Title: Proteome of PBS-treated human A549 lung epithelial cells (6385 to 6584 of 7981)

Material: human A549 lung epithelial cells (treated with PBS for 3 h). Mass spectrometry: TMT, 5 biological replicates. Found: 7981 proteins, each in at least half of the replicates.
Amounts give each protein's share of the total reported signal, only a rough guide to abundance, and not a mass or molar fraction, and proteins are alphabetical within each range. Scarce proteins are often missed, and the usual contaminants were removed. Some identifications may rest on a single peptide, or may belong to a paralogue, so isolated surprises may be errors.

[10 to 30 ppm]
- A0A0A0MS24 [0.687947530002791]
- A2RRB8 [0.57674473951531]
- A6NCR6 [0.894808875048657]
- A6ND12 [0.746196067722556]
- A8MXP6 [0.786630854366311]
- ACP6 (Lysophosphatidic acid phosphatase type 6) [Q9NPH0]
- AGPAT1 (1-acyl-sn-glycerol-3-phosphate acyltransferase alpha) [Q99943]
- AKT3 (RAC-gamma serine/threonine-protein kinase) [Q9Y243]
- AKTIP (AKT-interacting protein) [Q9H8T0]
- ALKBH7 (Alpha-ketoglutarate-dependent dioxygenase alkB homolog 7, mitochondrial) [Q9BT30]
- ALKBH8 (tRNA (carboxymethyluridine(34)-5-O)-methyltransferase ALKBH8) [Q96BT7]
- ANKRD10 (Ankyrin repeat domain-containing protein 10) [Q9NXR5]
- ANKRD44 (Serine/threonine-protein phosphatase 6 regulatory ankyrin repeat subunit B) [Q8N8A2]
- ANTKMT (Adenine nucleotide translocase lysine N-methyltransferase) [Q9BQD7]
- ASAP2 (Arf-GAP with SH3 domain, ANK repeat and PH domain-containing protein 2) [O43150]
- ASB6 (Ankyrin repeat and SOCS box protein 6) [Q9NWX5]
- ATP23 (Mitochondrial inner membrane protease ATP23 homolog) [Q9Y6H3]
- B2RMZ9 [0.720640594877444]
- B4DL77 [0.745811825754472]
- B7H092 [0.652658199266159]
- BEND7 (BEN domain-containing protein 7) [Q8N7W2]
- BET1 (BET1 homolog) [O15155]
- C19orf12 (Protein C19orf12) [Q9NSK7]
- C3orf33 (Protein C3orf33) [Q6P1S2]
- CCDC167 (Coiled-coil domain-containing protein 167) [Q9P0B6]
- CCM2 (Cerebral cavernous malformations 2 protein) [Q9BSQ5]
- CDC6 (Cell division control protein 6 homolog) [Q99741]
- CDCA7 (Cell division cycle-associated protein 7) [Q9BWT1]
- CEP290 (Centrosomal protein of 290 kDa) [O15078]
- CEP72 (Centrosomal protein of 72 kDa) [Q9P209]
- CEPT1 (Choline/ethanolaminephosphotransferase 1) [Q9Y6K0]
- CFAP184 (Cilia- and flagella-associated protein 184) [Q2M329]
- CHST3 (Carbohydrate sulfotransferase 3) [Q7LGC8]
- CMTM4 (CKLF-like MARVEL transmembrane domain-containing protein 4) [Q8IZR5]
- COQ8A (Atypical kinase COQ8A, mitochondrial) [Q8NI60]
- CYSTM1 (Cysteine-rich and transmembrane domain-containing protein 1) [Q9H1C7]
- D3DR98 [0.577841113366193]
- DGAT2 (Diacylglycerol O-acyltransferase 2) [Q96PD7]
- DNM3 (Dynamin-3) [Q9UQ16]
- DYNLT3 (Dynein light chain Tctex-type 3) [P51808]
- EFNA5 (Ephrin-A5) [P52803]
- EI24 (Etoposide-induced protein 2.4 homolog) [O14681]
- FIG4 (Polyphosphoinositide phosphatase) [Q92562]
- FKRP (Ribitol 5-phosphate transferase FKRP) [Q9H9S5]
- GATAD1 (GATA zinc finger domain-containing protein 1) [Q8WUU5]
- GNPTAB (N-acetylglucosamine-1-phosphotransferase subunits alpha/beta) [Q3T906]
- H6PD (GDH/6PGL endoplasmic bifunctional protein) [O95479]
- hsa:54942 [0.580207355922386]
- hsa:83860 [0.460011651080791]
- hsa:83988 [0.804175033557047]
- hsa:9113 [0.543176383763838]
- IFT56 (Intraflagellar transport protein 56) [A0AVF1]
- KDM5A (Lysine-specific demethylase 5A) [P29375]
- KDM5B (Lysine-specific demethylase 5B) [Q9UGL1]
- KDM6A (Lysine-specific demethylase 6A) [O15550]
- LMF2 (Lipase maturation factor 2) [Q9BU23]
- MACIR (Macrophage immunometabolism regulator) [Q96GV9]
- MACROD1 (ADP-ribose glycohydrolase MACROD1) [Q9BQ69]
- MAMLD1 (Mastermind-like domain-containing protein 1) [Q13495]
- MAPKAP1 (Target of rapamycin complex 2 subunit MAPKAP1) [Q9BPZ7]
- MARVELD2 (MARVEL domain-containing protein 2) [Q8N4S9]
- MCRIP2 (MAPK regulated corepressor interacting protein 2) [Q9BUT9]
- NAP1L5 (Nucleosome assembly protein 1-like 5) [Q96NT1]
- NEK4 (Serine/threonine-protein kinase Nek4) [P51957]
- NEMP1 (Nuclear envelope integral membrane protein 1) [O14524]
- NFIB (Nuclear factor 1 B-type) [O00712]
- PHYKPL (5-phosphohydroxy-L-lysine phospho-lyase) [Q8IUZ5]
- PMM1 (Phosphomannomutase 1) [Q92871]
- PROSER1 (Proline and serine-rich protein 1) [Q86XN7]
- PRXL2A (Peroxiredoxin-like 2A) [Q9BRX8]
- PTCD2 (Pentatricopeptide repeat-containing protein 2, mitochondrial) [Q8WV60]
- PWWP2A (PWWP domain-containing protein 2A) [Q96N64]
- R3HDM4 (R3H domain-containing protein 4) [Q96D70]
- RFWD3 (E3 ubiquitin-protein ligase RFWD3) [Q6PCD5]
- RHBDF2 (Inactive rhomboid protein 2) [Q6PJF5]
- RNF121 (E3 ubiquitin ligase RNF121) [Q9H920]
- RNF123 (E3 ubiquitin-protein ligase RNF123) [Q5XPI4]
- RPAP2 (Putative RNA polymerase II subunit B1 CTD phosphatase RPAP2) [Q8IXW5]
- RRN3 (RNA polymerase I-specific transcription initiation factor RRN3) [Q9NYV6]
- RTEL1 (Regulator of telomere elongation helicase 1) [Q9NZ71]
- SBF1 (Myotubularin-related protein 5) [O95248]
- SBF2 (Myotubularin-related protein 13) [Q86WG5]
- SEC61G (Protein transport protein Sec61 subunit gamma) [P60059]
- SIX1 (Homeobox protein SIX1) [Q15475]
- SIX5 (Homeobox protein SIX5) [Q8N196]
- SKIL (Ski-like protein) [P12757]
- SLC19A1 (Reduced folate transporter) [P41440]
- SLC20A1 (Sodium-dependent phosphate transporter 1) [Q8WUM9]
- SMG5 (Nonsense-mediated mRNA decay factor SMG5) [Q9UPR3]
- SOS1 (Son of sevenless homolog 1) [Q07889]
- SOX12 (Transcription factor SOX-12) [O15370]
- SPATA31A1 (Spermatogenesis-associated protein 31A1) [Q5TZJ5]
- SRD5A3 (Polyprenal reductase) [Q9H8P0]
- STAG3L4 (Putative STAG3-like protein 4) [Q8TBR4]
- TASP1 (Threonine aspartase 1) [Q9H6P5]
- TMEM51 (Transmembrane protein 51) [Q9NW97]
- TRABD (TraB domain-containing protein) [Q9H4I3]
- TRAF3IP2 (E3 ubiquitin ligase TRAF3IP2) [O43734]
- TRAF4 (TNF receptor-associated factor 4) [Q9BUZ4]
- TRIM13 (E3 ubiquitin-protein ligase TRIM13) [O60858]
- TSEN2 (tRNA-splicing endonuclease subunit Sen2) [Q8NCE0]
- TSPAN6 (Tetraspanin-6) [O43657]
- TTC28 (Tetratricopeptide repeat protein 28) [Q96AY4]
- TULP3 (Tubby-related protein 3) [O75386]
- UBE2J2 (Ubiquitin-conjugating enzyme E2 J2) [Q8N2K1]
- UQCC4 (Ubiquinol-cytochrome c reductase complex assembly factor 4) [Q4G0I0]
- USP32 (Ubiquitin carboxyl-terminal hydrolase 32) [Q8NFA0]
- USP33 (Ubiquitin carboxyl-terminal hydrolase 33) [Q8TEY7]
- YAE1 (Protein YAE1 homolog) [Q9NRH1]
- YJU2B (Probable splicing factor YJU2B) [P13994]
- ZBTB9 (Zinc finger and BTB domain-containing protein 9) [Q96C00]
- ZFYVE27 (Protrudin) [Q5T4F4]
- ZMIZ1 (Zinc finger MIZ domain-containing protein 1) [Q9ULJ6]
- ZNF131 (Zinc finger protein 131) [P52739]
- ZNF740 (Zinc finger protein 740) [Q8NDX6]

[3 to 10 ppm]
- ACACB [O00763]
- ACAD11 [Q709F0]
- AIF1L [Q9BQI0]
- AMDHD1 [Q96NU7]
- ANKRD26 [Q9UPS8]
- AR [P10275]
- B2RZG3 [0.770764011399104]
- B4GAT1 [O43505]
- BCAS3 [Q9H6U6]
- BRCA2 [P51587]
- C7orf25 [Q9BPX7]
- CD320 [Q9NPF0]
- CEP128 [Q6ZU80]
- CFH [P08603]
- COX14 [Q96I36]
- CREM [Q03060]
- DCAF11 [Q8TEB1]
- DEGS1 [O15121]
- DHCR24 [Q15392]
- DOLPP1 [Q86YN1]
- E1P5W5 [0.955846897253306]
- ENTPD5 [O75356]
- EPC2 [Q52LR7]
- EPG5 [Q9HCE0]
- ERG28 [Q9UKR5]
- FAM50B [Q9Y247]
- GALNT6 [Q8NCL4]
- GMIP [Q9P107]
- GNAQ [P50148]
- GSTCD [Q8NEC7]
- GYG2 [O15488]
- HOXA3 [O43365]
- hsa:139741 [0.903005825242718]
- hsa:2736 [0.535699866804795]
- hsa:84872 [0.765056265289481]
- INTS15 [Q96N11]
- IRS1 [P35568]
- KLHL13 [Q9P2N7]
- LMF1 [Q96S06]
- LMTK2 [Q8IWU2]
- LSM11 [P83369]
- LY6K [Q17RY6]
- MAU2 [Q9Y6X3]
- METTL9 [Q9H1A3]
- MFSD10 [Q14728]
- MGAT2 [Q10469]
- MICAL2 [O94851]
- MRPL18 [Q9H0U6]
- MT-ATP8 [P03928]
- MT-ND2 [P03891]
- MZT1 [Q08AG7]
- NAT14 [Q8WUY8]
- NBPF9 [P0DPF3]
- NDRG2 [Q9UN36]
- NUDT4B [A0A024RBG1]
- PARP12 [Q9H0J9]
- PDP2 [Q9P2J9]
- PNKD [Q8N490]
- PPP1R14B [Q96C90]
- PROSER3 [Q2NL68]
- PSEN1 [P49768]
- RAB8B [Q92930]
- RNF167 [Q9H6Y7]
- SCOC [Q9UIL1]
- SHROOM1 [Q2M3G4]
- SLC35F6 [Q8N357]
- SNX16 [P57768]
- SS18L1 [O75177]
- SSX2IP [Q9Y2D8]
- STX6 [O43752]
- TERF1 [P54274]
- TIMM17B [O60830]
- TMEM177 [Q53S58]
- TMEM41A [Q96HV5]
- TRAF3IP1 [Q8TDR0]
- TUBGCP6 [Q96RT7]
- UBE2D1 [P51668]
- UNKL [Q9H9P5]
- UPF3A [Q9H1J1]
- USP6NL [Q92738]
- VAMP4 [O75379]
- WDR59 [Q6PJI9]
- XPO6 [Q96QU8]
- YEATS2 [Q9ULM3]
- ZYG11B [Q9C0D3]